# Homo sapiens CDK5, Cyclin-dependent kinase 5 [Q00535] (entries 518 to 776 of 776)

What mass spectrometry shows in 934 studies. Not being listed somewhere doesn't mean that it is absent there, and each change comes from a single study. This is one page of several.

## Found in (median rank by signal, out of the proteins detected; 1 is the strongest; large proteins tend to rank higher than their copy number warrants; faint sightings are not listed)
  induced hepatocytes: no. 3500 of 5900 (1 study)
  PEO1 cells: no. 3600 of 6300 (1 study)
  mammary xenograft tumor (Homo sapiens with Mus musculus): no. 4100 of 8100 (1 study)
  LPS141 cells: no. 3800 of 6600 (1 study)
  esophagus: no. 3600 of 6000 (1 study)
  KMS-34 cells: no. 3200 of 4700 (1 study)
  CD4+ CAR-T cells: no. 3300 of 5100 (1 study)
  SIG-M5 cells: no. 3600 of 5800 (1 study)
  EGI-1 cells: no. 3600 of 5800 (1 study)
  cardiac organoids: no. 3800 of 6600 (1 study)
  gingival fibroblasts (Homo sapiens with Human alphaherpesvirus 1): no. 3400 of 5200 (1 study)
  tumor pericytes: no. 3600 of 5600 (1 study)
  TIG-3 cells: no. 3900 of 6700 (1 study)
  MRC-5 cells (Homo sapiens with Simian adenovirus Y25 with Severe acute respiratory syndrome coronavirus 2): no. 3700 of 5900 (1 study)
  testis: no. 3600 of 5700 (1 study)
  left ventricle: no. 3700 of 6100 (2 studies, 3400 to 4100)
  HPNE cells: no. 3400 of 4900 (1 study)
  left atrium: no. 3500 of 5300 (1 study)
  heart left ventricle: no. 4000 of 6800 (2 studies, 3100 to 4800)
  kidney cortex: no. 3800 of 6200 (1 study)
  HaCaT cells (Homo sapiens with Human alphaherpesvirus 1): no. 3700 of 5800 (1 study)
  brain microvascular endothelial cells: no. 3500 of 5300 (3 studies, 2600 to 4600)
  1BR3-hTERT cells: no. 4200 of 7400 (1 study)
  fibroblasts (Homo sapiens with Human betaherpesvirus 5): no. 4000 of 6900 (1 study)
  foreskin fibroblasts: no. 4200 of 7200 (1 study)
  jejunal enteroids: no. 4000 of 6700 (1 study)
  Hep3B2.1-7 cells: no. 4000 of 6600 (1 study)
  astrocytes: no. 3700 of 5600 (1 study)
  HCT-15 cells: no. 3600 of 5400 (1 study)
  pelvis: no. 3700 of 5400 (1 study)
  enteroids: no. 4000 of 6300 (1 study)
  urothelial cells (Homo sapiens with BK polyomavirus): no. 4400 of 7500 (1 study)
  GP2d cells: no. 4000 of 6200 (1 study)
  vertebra bone marrow: no. 3700 of 5400 (1 study)
  SW1990 cells: no. 4200 of 7000 (1 study)
  SNU-423 cells: no. 4200 of 6600 (1 study)
  iPSC-derived myoblasts: no. 3900 of 5700 (1 study)
  astrocytes (Homo sapiens with Severe acute respiratory syndrome coronavirus 2): no. 3900 of 5600 (1 study)
  astrocytes (Homo sapiens with Human immunodeficiency virus 1 with Severe acute respiratory syndrome coronavirus 2): no. 3900 of 5600 (1 study)
  tumor: no. 4100 of 6200 (1 study)
  KG-1 cells: no. 4000 of 6000 (1 study)
  urothelial cells: no. 4500 of 7500 (1 study)
  cholangiocytes: no. 4500 of 7500 (1 study)
  breast: no. 4300 of 6600 (2 studies, 3400 to 5100)
  liver spheroids: no. 4100 of 5900 (1 study)
  lung tumor: no. 4300 of 6600 (3 studies, 2700 to 4600)
  hippocampal graft (Homo sapiens with Mus musculus): no. 4700 of 7600 (1 study)
  liver sinusoidal endothelial cells: no. 4500 of 6800 (1 study)
  head and neck squamous cell carcinoma tumor: no. 5300 of 9200 (1 study)
  embryoid bodies: no. 4700 of 7200 (1 study)
  NCI-H1568 cells: no. 4700 of 7200 (1 study)
  SEM cells: no. 5000 of 8100 (1 study)
  exocrine pancreas: no. 4600 of 6700 (1 study)
  colon organoids: no. 5100 of 7500 (1 study)
  D283 Med cells: no. 6300 of 9600 (1 study)

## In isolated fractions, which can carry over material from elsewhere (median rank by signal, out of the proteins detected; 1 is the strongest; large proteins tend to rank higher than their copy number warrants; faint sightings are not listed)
  frontal cortex, sarkosyl-insoluble fraction: no. 230 of 2100 (1 study)
  SK-N-BE(2)-C cells, plasma membrane: no. 380 of 4900 (1 study)
  angular gyrus, Sarkosyl-soluble fraction: no. 450 of 4000 (1 study)
  cerebral cortex, insoluble fraction: no. 250 of 1200 (1 study)
  Kelly cells, plasma membrane: no. 490 of 3400 (1 study)
  MOLM-13 cells, mitochondria: no. 430 of 2100 (1 study)
  cerebral cortex, sarkosyl-insoluble fraction: no. 440 of 1800 (1 study)
  SH-SY5Y cells, plasma membrane: no. 690 of 4600 (1 study)
  HEK293 cells, polysome fractions 9-10: no. 560 of 2900 (1 study)
  brain, sarkosyl-insoluble fraction: no. 530 of 2500 (1 study)
  OVCAR-8 cells, cell surface: no. 390 of 1300 (1 study)
  angular gyrus, sarkosyl-insoluble fraction: no. 950 of 7500 (1 study)
  NGP cells, plasma membrane: no. 820 of 5500 (1 study)
  nasal epithelial cells, mucus: no. 700 of 4000 (1 study)
  cerebral cortex, synaptoneurosomes: no. 820 of 5400 (1 study)
  fetal cortex cerebroids, insoluble extracellular matrix fraction: no. 580 of 2500 (1 study)
  bronchial epithelial cells, mucus: no. 760 of 4000 (1 study)
  IMR-5 cells, plasma membrane: no. 820 of 4500 (1 study)
  brain white matter, myelin: no. 880 of 4600 (1 study)
  HEK293F cells, cytosol: no. 750 of 2900 (1 study)
  HEK293F cells, cytoplasm: no. 1100 of 5700 (1 study)
  NLF cells, plasma membrane: no. 930 of 4300 (1 study)
  neuroblastoma xenograft, plasma membrane: no. 930 of 4300 (1 study)
  MM.1S cells, cell surface: no. 770 of 2900 (1 study)
  iPSC-derived cortical neurons, insoluble fraction: no. 820 of 3200 (1 study)
  K562 cells, NP-40-soluble fraction: no. 1300 of 5400 (1 study)
  HEK293T cells, microsomes: no. 1500 of 6400 (1 study)
  NBL-S cells, plasma membrane: no. 1300 of 4800 (1 study)
  NB-EBC1 cells, plasma membrane: no. 1300 of 5000 (1 study)
  cerebral cortex, microvessels: no. 1500 of 6100 (1 study)
  fibroblasts, cytosol: no. 1600 of 6100 (1 study)
  fibroblasts, cytosol (Homo sapiens with Murine respirovirus): no. 1600 of 5900 (1 study)
  Huh7 cells, cytoplasm: no. 1700 of 5700 (1 study)
  A549 cells, early endosomes (Homo sapiens with Influenza A virus): no. 2000 of 7400 (1 study)

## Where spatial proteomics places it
  cytosol: HEK293 cells, SGBS adipocytes, SGBS preadipocytes, iNeurons, iPSC-CMs, A549 cells

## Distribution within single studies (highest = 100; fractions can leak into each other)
  HCC1569 cells 100, HCC70 cells 78, SK-BR-3 cells 73, MCF7 cells 62, down to BT-549 cells 47
  MDA-MB-157 cells 100, HCC1143 cells 74, BT-20 cells 70, SUM149PT cells 66, down to HCC38 cells 33
  HCC2157 cells 100, MDA-MB-453 cells 69, MDA-MB-468 cells 59, HCC1937 cells 58, down to HCC1599 cells 39
  Kupffer cells 100, hepatic stellate cells 93, liver sinusoidal endothelial cells 27, hepatocytes 19
  REH cells cell surface 100, SUP-B15 cells cell surface 82, TOM-1 cells cell surface 62, SEM cells cell surface 50, down to KOPN-8 cells cell surface 21
  ME-1 cells 100, UT-7 cells 76, OCI-AML3 cells 70, MM1 cells 62, down to SET-2 cells 9
  SK-MEL-3 cells 100, G-361 cells 81, A375 cells 66, SK-MEL-1 cells 59, down to RPMI-7951 cells 28
  COR-L24 cells 100, TT cells 89, SU.86.86 cells 22, KYSE-270 cells 19
  SK-N-AS cells 100, Jurkat cells 56, HEK293T cells 37, CAL-33 cells 19
  HEK293T cells 100, RPE1 cells 56, HCT116 cells 45, U2OS cells 20
  SNU-182 cells 100, SNU-387 cells 70, PLC/PRF/5 cells 62, Hep3B cells 38, down to HuH-6 cells 22
  SK-MEL-2 cells 100, Jurkat cells 74, SK-MEL-147 cells 56, NCI-H2030 cells 50, down to BLM cells 22
  HPAC cells 100, Panc 10.05 cells 84, AsPC-1 cells 47, MIA PaCa-2 cells 30, down to SW1990 cells 16
  Jurkat cells 100, RKO cells 48, LNCaP cells 46, GAMG cells 42, down to U2OS cells 6
  SNU-182 cells 100, SNU-387 cells 69, PLC/PRF/5 cells 62, PH5CM-LTb1 cells 42, down to Huh-6 cells 22
  OVSAHO cells 100, KURAMOCHI cells 68, CaOV3 cells 62, IGROV1 cells 43, down to SK-OV-3 cells 15
  K562 cells 100, MOLM-16 cells 81, NOMO-1 cells 23
  fractions of HEK293T cells: whole 100, microsomes 75, REEP5-positive ER membrane vesicles 57
  fractions of HEK293T cells: whole 100, microsomes 78, SEC61b-positive ER membrane vesicles 29

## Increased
  22Rv1 prostate cancer cells vs benign RWPE-1 cells, both in MEM [human 22Rv1 prostate cancer cells vs human RWPE-1 benign prostate epithelial cells]: 5.8× (n=3)
  bleomycin (60 ug/mL, 72 h) vs DMSO control [human A549 lung adenocarcinoma cells]: 1.5× (n=5)
  TGS1 knockdown vs control shRNA [human acute myeloid leukaemia cells]: 1.6× (n=3)
  EBV infection (4 days) vs uninfected [primary B cells isolated from human peripheral blood and cultured]: 1.3× (n=3)
  EBV infection (7 days) vs uninfected [primary B cells isolated from human peripheral blood and cultured]: 1.5× (n=3)
  EBV infection (14 days) vs uninfected [primary B cells isolated from human peripheral blood and cultured]: 1.7× (n=3)
  EBV infection (28 days) vs uninfected [primary B cells isolated from human peripheral blood and cultured]: 1.9× (n=3)
  triple-negative breast tumor vs matched adjacent non-tumor tissue [surgically resected breast tissue from patients with triple-negative breast cancer]: 2.4× (n=9)
  SARS-CoV-2 infection (24 h) vs mock [human Calu-3 cells]: 1.5× (n=3)
  96 h after BCR stimulation vs before stimulation [primary chronic lymphocytic leukemia B cells from peripheral blood of patients, cultured ex vivo]: 1.8× (n=6)
  neurons vs neural progenitor cells [cortical neurons differentiated from human induced pluripotent stem cells vs neural progenitor cells differentiated from human induced pluripotent stem cells]: 1.8× (n=6)
  cortical organoids (IDMA medium) vs undifferentiated iPSCs [10-week cortical organoids differentiated from human induced pluripotent stem cells vs human induced pluripotent stem cells (UCLiOO017-A-1 line)]: 27× (n=3)
  cortical organoids (BrainPhys medium) vs undifferentiated iPSCs [10-week cortical organoids differentiated from human induced pluripotent stem cells vs human induced pluripotent stem cells (UCLiOO017-A-1 line)]: 27× (n=3)
  14 days of differentiation (PBS) vs undifferentiated [human neural stem cells differentiated in culture for 14 days vs human neural stem cells in culture]: 1.7× (n=3)
  embryoid bodies vs iPSCs [embryoid bodies differentiated from human hi12 iPSCs vs human hi12 induced pluripotent stem cells]: 1.5× (n=3)
  embryoid body differentiation vs undifferentiated stem cells [embryoid bodies differentiated from human H9 embryonic stem cells vs human H9 embryonic stem cells]: 1.5× (n=3)
  embryoid body differentiation vs undifferentiated stem cells [embryoid bodies differentiated from human HS980 embryonic stem cells vs human HS980 embryonic stem cells]: 1.4× (n=3)
  invasive carcinoma vs FOXJ1-negative epithelium [laser-microdissected epithelial cells from human fallopian tube lesions and high-grade serous carcinoma]: 1.5× (n=6)
  5 µM DDI199 (48 h) vs untreated [patient-derived GNS166 glioma stem cells]: 2.1× (n=3)
  5 µM FRB56 vs untreated [patient-derived GNS166 glioma stem cells cultured as adherent neural stem cell cultures]: 1.6× (n=4)
  gefitinib-resistant HCC827/GR vs parental HCC827 [human HCC827 lung adenocarcinoma cells]: 3.1× (n=3)
  TGFB1 (10 ng/mL, 48 h) vs untreated [human HCCLM3 hepatocellular carcinoma cells]: 1.6× (n=3)
  heat shock vs control [crude chromatin fraction of human HEK293 cells]: 2.7× (n=3)
  heat shock followed by recovery vs control [crude chromatin fraction of human HEK293 cells]: 2.6× (n=3)
  Httex1 72Q vs Httex1 16Q [urea-soluble insoluble fraction of human HEK293 cells transfected with huntingtin exon 1 constructs]: 3.3× (n=3)
  Httex1 72Q-GFP vs GFP alone [urea-soluble insoluble fraction of human HEK293 cells transfected with huntingtin exon 1 constructs]: 3.6× (n=3)
  L444P GCase overexpression vs empty vector [human Flp-In T-REx HEK293 cells inducibly expressing V5-FLAG-tagged GCase or empty vector]: 1.3× (n=2)
  14 days on 2D polystyrene vs day 0 [CD34-positive hematopoietic stem cells from mobilized peripheral blood of healthy donors, expanded in vitro]: 1.8× (n=4)
  14 days on 3D PDMS scaffolds vs day 0 [CD34-positive hematopoietic stem cells from mobilized peripheral blood of healthy donors, expanded in vitro]: 1.8× (n=4)
  miR-940 overexpression vs control pre-miR transfection [human HT-1080 fibrosarcoma cells]: 1.6× (n=4)
  Ngn2-induced neurons (18 days) vs hiPSCs [human hiPSC-derived Ngn2-induced neurons vs human hiPSCs]: 12× (n=2)
  day 2 vs day 0 of neuronal differentiation [H9 human embryonic stem cells differentiating into induced neurons by NGN2 induction]: 1.3× (n=2)
  day 4 vs day 0 of neuronal differentiation [H9 human embryonic stem cells differentiating into induced neurons by NGN2 induction]: 1.4× (n=2)
  day 6 vs day 0 of neuronal differentiation [H9 human embryonic stem cells differentiating into induced neurons by NGN2 induction]: 1.7× (n=2)
  day 8 vs day 0 of neuronal differentiation [H9 human embryonic stem cells differentiating into induced neurons by NGN2 induction]: 2.3× (n=2); this study has 2 more such comparisons
  9 days of differentiation vs undifferentiated iPSCs [human iPSC-derived NGN2-induced glial-free excitatory neurons (igNeurons) differentiated from iPSCs]: 3.9× (n=3)
  day 40 neurons vs undifferentiated iPSCs [human iPSC-derived NGN2-induced glial-free excitatory neurons (igNeurons) differentiated from iPSCs]: 6.8× (n=3)
  day 7 of neuronal induction vs undifferentiated iPSCs [human iPSC-derived cells carrying doxycycline-inducible NGN2, cultured feeder-free]: 3.7× (n=3)
  day 14 of neuronal induction vs undifferentiated iPSCs [human iPSC-derived cells carrying doxycycline-inducible NGN2, cultured feeder-free]: 4.1× (n=3)
  day 17 of differentiation vs day 0 [human induced pluripotent stem cells differentiated into keratinocytes in culture]: 1.8× (n=5)
  day 3 of neuronal differentiation vs undifferentiated iPSCs [human KOLF2.1J iPSCs differentiated into neurons in culture]: 1.8× (n=5)
  day 7 of neuronal differentiation vs undifferentiated iPSCs [human KOLF2.1J iPSCs differentiated into neurons in culture]: 3.9× (n=5)
  day 10 of neuronal differentiation vs undifferentiated iPSCs [human KOLF2.1J iPSCs differentiated into neurons in culture]: 5.4× (n=5)
  day 14 of neuronal differentiation vs undifferentiated iPSCs [human KOLF2.1J iPSCs differentiated into neurons in culture]: 8× (n=5); this study has 2 more such comparisons
  day 5 vs day 0 of doxycycline-induced NGN3 differentiation [human NGN3-inducible iPSC-derived neurons (NGN3m line) differentiated in culture]: 2.3× (n=3)
  day 5 vs day 3 of doxycycline-induced NGN3 differentiation [human NGN3-inducible iPSC-derived neurons (NGN3m line) differentiated in culture]: 1.6× (n=3)
  day 4 of differentiation vs day 0 iPSCs [human Ff-I01 iPSCs differentiated into hepatocyte-like cells in 2D culture]: 2.2× (n=2)
  day 7 of differentiation vs day 0 iPSCs [human Ff-I01 iPSCs differentiated into hepatocyte-like cells in 2D culture]: 1.7× (n=3)
  day 9 of differentiation vs day 0 iPSCs [human Ff-I01 iPSCs differentiated into hepatocyte-like cells in 2D culture]: 1.7× (n=3)
  day 11 of differentiation vs day 0 iPSCs [human Ff-I01 iPSCs differentiated into hepatocyte-like cells in 2D culture]: 1.4× (n=3); this study has 2 more such comparisons
  chronic BRAF-inhibitor resistant vs parental, both DMSO-treated [human K029A melanoma cells]: 1.3× (n=3)
  PMA vs untreated, in SNORD127-inactivated cells [human K562 cells with SNORD127 gene inactivated]: 1.5× (n=3)
  differentiation day 2 (48 h) vs proliferating myoblasts (day -1) [immortalized human KM155C25 skeletal muscle satellite cells]: 1.4× (n=3)
  differentiation day 3 (72 h) vs proliferating myoblasts (day -1) [immortalized human KM155C25 skeletal muscle satellite cells]: 1.6× (n=3)
  differentiation day 4 (96 h) vs proliferating myoblasts (day -1) [immortalized human KM155C25 skeletal muscle satellite cells]: 1.7× (n=3)
  hepatocellular carcinoma tumor vs adjacent non-tumor tissue [liver tissue from patients with hepatocellular carcinoma]: 2.3× (n=124)
  LNCaP prostate cancer cells vs benign RWPE-1 cells, both in MEM [human LNCaP prostate cancer cells vs human RWPE-1 benign prostate epithelial cells]: 4.8× (n=3)
  day 15 of differentiation vs day 0, wild type [human LUHMES cells differentiated towards neurons in culture]: 3.1× (n=3)
  M1 macrophages vs monocytes [monocyte-derived myeloid cells from healthy human blood donors vs monocytes from healthy human blood donors]: 2.2× (n=3)
  M2 macrophages vs monocytes [monocyte-derived myeloid cells from healthy human blood donors vs monocytes from healthy human blood donors]: 3× (n=3)
  TGF-β1 (10 days) vs untreated [human MCF10A cells]: 1.4× (n=2)
  STARD7 shRNA knockdown vs control shRNA [human MCF7 breast cancer cells]: 1.7× (n=3)
  palbociclib (7 days) vs DMSO, in serum-containing medium [human MDA-MB-231 breast cancer cells]: 1.5× (n=2)
  palbociclib (7 days) vs DMSO, serum-free medium for the last 24 h [human MDA-MB-231 breast cancer cells]: 1.5× (n=3)
  radioresistant vs parental (radiosensitive) [human MDA-MB-231 triple-negative breast cancer cells]: 1.6× (n=3)
  CAF-induced MDSC vs immature dendritic cells [monocyte-derived myeloid cells from healthy human blood donors]: 1.6× (n=3)
  PC3 prostate cancer cells vs benign RWPE-1 cells, both in MEM [human PC3 prostate cancer cells vs human RWPE-1 benign prostate epithelial cells]: 6.8× (n=3)
  STAU1 knockdown vs control [human RD embryonal rhabdomyosarcoma cells]: 2.2× (n=3)
  day 8 vs day 0 of neuronal induction, 2D culture [human ReNcell neural stem cells differentiated into neurons]: 1.5× (n=2)
  day 18 vs day 0 of neuronal induction, 2D culture [human ReNcell neural stem cells differentiated into neurons]: 1.6× (n=2)
  day 18 vs day 0 of neuronal induction, 3D culture [human ReNcell neural stem cells differentiated into neurons]: 1.4× (n=2)
  miR-195-5p mimic vs negative control mimic [human RKO colorectal cancer cells]: 1.7× (n=3)
  CTCF degradation by IAA (48 h) vs untreated [human SEM B-cell acute lymphoblastic leukemia cells carrying an auxin-inducible degron on CTCF]: 1.4× (n=3)
  periprosthetic joint infection vs non-infectious arthroplasty failure [sonicate fluid from arthroplasty components removed at revision surgery from people]: 1.5× (n=24)
  PMA-differentiated M0 macrophages vs undifferentiated THP-1 monocytes [PMA-differentiated human THP-1 macrophages vs human THP-1 cells]: 1.6× (n=3)
  temozolomide for 6 days vs untreated [human U251 glioblastoma cells under continuous temozolomide treatment]: 1.7× (n=5)

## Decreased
  CR-1-31-B (10 nM, 36 h) vs DMSO [human A375 melanoma cells]: 1.7× (n=4)
  EBV infection (2 days) vs uninfected [primary B cells isolated from human peripheral blood and cultured]: 1.4× (n=3)
  24 h after induction vs uninduced, both DMSO vehicle [chromatin fraction of human BLaER1 cells]: 1.9× (n=3)
  c9+FTLD-TDP vs healthy control [brain tissue from human donors]: 1.8× (n=10)
  17-AAG vs DMSO, in wild-type cells [human cultured cell line]: 2.6× (n=3)
  17-AAG vs DMSO, in CHIP knockout cells [human cultured cell line]: 3× (n=3)
  polychromatophilic stage vs late basophilic stage [FACS-sorted erythroid cells from in vitro differentiation of human CD34+ hematopoietic stem and progenitor cells]: 1.6× (n=4)
  chronic heat stress 39 °C for 1 day vs 37 °C, wild type [human HEK293T cells]: 1.6× (n=3)
  serum-free substitute vs fetal bovine serum at seeding, 1 week culture [3D spheroids of primary human hepatocytes]: 1.5× (n=4)
  DMAG-17 (3 days) vs untreated [proliferative early-passage human IMR90 lung fibroblasts]: 2.4× (n=3)
  day 1 vs day 0 of neuronal differentiation [H9 human embryonic stem cells differentiating into induced neurons by NGN2 induction]: 1.3× (n=2)
  iPSC 201B7 vs parental dermal fibroblasts [human induced pluripotent stem cells 201B7 vs human dermal fibroblasts HDF1388 in culture]: 1.8× (n=3)
  hypoxia (1% O2, 48 h) vs normoxia at day 20 [iPSC-derived kidney organoids at day 20 of differentiation]: 1.5× (n=4)
  long-term estrogen-deprived (LTED) vs parental, both serum-starved and unstimulated [human MCF7 breast cancer cells]: 1.6× (n=3)
  IGF1 supplementation vs none, day 3 of differentiation [primary human myotubes differentiated in culture from skeletal muscle myoblasts in serum-free medium]: 2.1× (n=4)
  IGF1 supplementation vs none, day 5 of differentiation [primary human myotubes differentiated in culture from skeletal muscle myoblasts in serum-free medium]: 2.7× (n=4)
  IGF1 supplementation vs none, day 7 of differentiation [primary human myotubes differentiated in culture from skeletal muscle myoblasts in serum-free medium]: 2.4× (n=4)
  IGF1 supplementation vs none, day 8 of differentiation [primary human myotubes differentiated in culture from skeletal muscle myoblasts in serum-free medium]: 1.9× (n=4); this study has 3 more such comparisons
  day 59 duct-like organoids vs day 13 pancreatic progenitors [pancreatic cells differentiated in vitro from human embryonic stem cell line HUES8]: 1.7× (n=3)
  10 µM TBBPA vs DMSO (8 days) [in vitro differentiated human SGBS adipocytes]: 1.7× (n=4)
  500 nM decitabine vs untreated [human SKOV3-IP1 ovarian cancer cells]: 2.1× (n=3)
  TNF plus cycloheximide (24 h) vs before treatment [culture supernatant of human THP-1 cells]: 3.2× (n=4)
  TBXT-inhibiting DARPin D4 vs control DARPin E3_5, both with non-targeting sgRNA [human UM-Chor1 chordoma cells expressing Cas9]: 1.6× (n=3)

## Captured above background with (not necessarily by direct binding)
  GST-Spike tail (1237-1273) pull-down vs GST alone [glutathione-Sepharose pull-downs from human 293T cell lysate]: quantified only in Full tail (n=3)
  wild-type Sec61b pull-down vs control pull-down [Sec61b pull-downs from human HEK293 cells]: 3.7× (n=2)
  wild-type Sec61b pull-down with ER stress-inducing drug vs control pull-down [Sec61b pull-downs from human HEK293 cells]: 3.3× (n=2)
  GFP-NRBP1 pull-down vs wild-type cells (no GFP), both treated with 0.5 M sorbitol for 30 min [anti-GFP pull-downs from human HEK293 cells]: 2.1× (n=5, technical repeats)
  AMP-Rlig1 pull-down vs bead control, unstressed cells [pull-downs with recombinant AMP-Rlig1 from lysates of human HEK293 Rlig1-knockout cells vs pull-downs with beads alone from lysates of human HEK293 Rlig1-knockout cells]: 6.4× (n=3)
  K57A-Rlig1 pull-down vs bead control, menadione-treated cells [pull-downs with recombinant K57A-Rlig1 from lysates of human HEK293 Rlig1-knockout cells vs pull-downs with beads alone from lysates of human HEK293 Rlig1-knockout cells]: 2.7× (n=3)
  anti-CCT3 IP vs mock IgG IP, nuclear fraction [pull-downs from the nuclear fraction of DSP-crosslinked human HEK293-F cells]: quantified only in nucleus CCT3 (n=4)
  TwinStrep-AMPK alpha1 pull-down vs vector control pull-down [Strep affinity pull-downs from human HEK293T cells]: 4.3× (n=3)
  HA-NS1 (F103/M106, G184) pull-down vs untransfected control [anti-HA pull-downs from human HEK293T cells]: 3.7× (n=4)
  NUDT5 Y74F-3xFlag pull-down vs untagged control pull-down [anti-FLAG pull-downs from human HEK293T cells]: 3× (n=3, technical repeats)
  probe XO44 (2 µM, 1 h) vs DMSO [probe-labelled proteins enriched by NeutrAvidin pull-down from human Jurkat cells]: 13× (n=3)
  probe 5a (2 µM, 1 h) vs DMSO [probe-labelled proteins enriched by NeutrAvidin pull-down from human Jurkat cells]: 5.8× (n=3)
  probe 5b (2 µM, 1 h) vs DMSO [probe-labelled proteins enriched by NeutrAvidin pull-down from human Jurkat cells]: 3.6× (n=3)
  probe 5c (2 µM, 1 h) vs DMSO [probe-labelled proteins enriched by NeutrAvidin pull-down from human Jurkat cells]: 8.8× (n=3); this study has 4 more such comparisons
  ERα-Flag BAR without doxycycline vs with doxycycline (ERα-Flag silenced) [anti-Flag BAR pull-downs from human MCF7-Tet-Off cells with inducible ERα-Flag]: 5.7× (n=3)
  XO44 probe vs DMSO without probe [streptavidin pull-downs from human MV4-11 cells]: quantified only in MV4-11 XO44 (n=2)
  XO44 probe vs no-probe vehicle [XO44 probe pull-downs from human MV4-11 cells]: quantified only in Probe only (n=2)
  673A-MA probe pull-down vs DMSO no-probe control [streptavidin pull-downs from human cells with doxycycline-induced NRAS Q61R expression after 14 days of senescence induction]: 6.1× (n=4)
  StcE E447D pull-down vs unenriched lysate [StcE E447D mucin pull-downs from human OVCAR-3 ovarian cancer cell lysate vs human OVCAR-3 ovarian cancer cell lysate]: 14× (n=3)
  XO44 probe vs DMSO without probe [streptavidin pull-downs from human RPE1 cells]: quantified only in RPE1 XO44 (n=2)
  StcE E447D pull-down vs unenriched lysate [StcE E447D mucin pull-downs from human SK-BR-3 breast cancer cell lysate vs human SK-BR-3 breast cancer cell lysate]: 15× (n=3)
  MX2-TurboID fusion vs TurboID released from MX2 (T2A control), no interferon [streptavidin pull-downs of biotinylated proteins from human U87-MG cells expressing doxycycline-induced MX2 constructs with TurboID]: 2.1× (n=4)

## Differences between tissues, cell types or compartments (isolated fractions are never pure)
  density fraction 4 (endo-lysosomal-enriched EVs) vs fraction 1 (plasma membrane-enriched EVs) [extracellular vesicles isolated by density gradient from postmortem brain tissue of individuals with Alzheimer's disease]: 2.4× higher (n=8)
  density fraction 8 vs fraction 1 [extracellular vesicles isolated by density gradient from postmortem brain tissue of individuals with Alzheimer's disease]: 3.4× higher (n=5)
  nucleus vs cytosol, resting cells [Homo sapiens CD4+ T cells]: 3.5× lower (n=3)
  membrane/organelle fraction vs cytosol, resting cells [Homo sapiens CD4+ T cells]: 2.3× lower (n=3)
  foreskin fibroblasts vs H9 embryonic stem cells [Homo sapiens]: 1.4× higher (n=3)
  HCT116 vs HCT15 cells, both with BSA vehicle [Homo sapiens]: 1.9× higher (n=6)
  nuclear fraction vs cytoplasmic fraction [Homo sapiens HEK293F cells]: 2.1× lower (n=4)
  microsomes vs cell lysate [human HEK293T cells expressing cleavable epitope-tagged REEP5]: 1.4× lower (n=3)
  microsomes vs cell lysate [human HEK293T cells expressing cleavable epitope-tagged SEC61b]: 1.3× lower (n=3)
  hepatic stellate cells vs hepatocytes [Homo sapiens]: 5.1× higher (n=3)
  KURAMOCHI vs NIHOVCAR3 cells [Homo sapiens]: 2.3× higher (n=6)
  hSYN1::dTomato+ neurons vs SOX2::EGFP+ progenitors at day 40 [Homo sapiens]: 1.9× higher (n=3)
  hSYN1::dTomato+ neurons vs SOX2::EGFP+ progenitors at day 60 [Homo sapiens]: 1.8× higher (n=3)
  hSYN1::dTomato+ neurons vs SOX2::EGFP+ progenitors at day 90 [Homo sapiens]: 1.6× higher (n=3)
  hSYN1::dTomato+ neurons vs SOX2::EGFP+ progenitors at day 120 [Homo sapiens]: 1.4× higher (n=3)
  islets vs exocrine tissue, non-pregnant [Homo sapiens]: 1.7× higher (n=6)
  large extracellular vesicles vs cell lysate [human SW620 colorectal cancer cells]: 1.7× higher (n=3)
  fibroblast-like synoviocytes vs mesenchymal stromal cells [Homo sapiens]: 1.6× lower (n=5)

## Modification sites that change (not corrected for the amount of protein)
  K33 acetylation (Q00535): KANSL2 knockout vs wild type [human JJN3 multiple myeloma cells]: 1.4× lower (n=4)
  K56 acetylation (Q00535): KANSL2 knockout vs wild type [human JJN3 multiple myeloma cells]: 2.1× lower (n=4)
  K74 acetylation (Q00535): HDAC3 knockout with catalytically inactive HDAC3 vs wild type [human HAP1 cells]: 1.4× lower (n=3)
  T17 phosphorylation (Q00535): vvDD-IL2 vaccinia virus infection vs mock [human PANC-1 pancreatic carcinoma cells]: 1.3× lower (n=4)
  T17 phosphorylation (Q00535): 8 days vs 0 min of differentiation [human pluripotent stem cells differentiating into cerebral organoids]: 1.8× higher (n=4)
  T231 phosphorylation (Q00535): 10% serum (10 min) vs untreated [human ML-1 cells]: 7.8× lower (n=4)
  Y15 phosphorylation (Q00535): 30 min anti-IgM stimulation vs unstimulated, both with DMSO solvent [human BL-2 Burkitt lymphoma cells]: 1.3× higher (n=2)
  Y15 phosphorylation (Q00535): 10% serum (10 min) vs untreated [human DLD-1 cells]: 1.5× higher (n=4)
  Y15 phosphorylation (Q00535): Salmonella infection (30 min) vs uninfected [human HCT116 cells]: 1.5× higher (n=3)
  Y15 phosphotyrosine (Q00535): pirtobrutinib vs DMSO in wild-type BTK cells [human TMD8 lymphoma cells expressing BTK]: 2.3× higher (n=2)
  Y15 phosphotyrosine (Q00535): pirtobrutinib vs DMSO in BTK L528W cells [human TMD8 lymphoma cells expressing BTK]: 1.7× higher (n=3)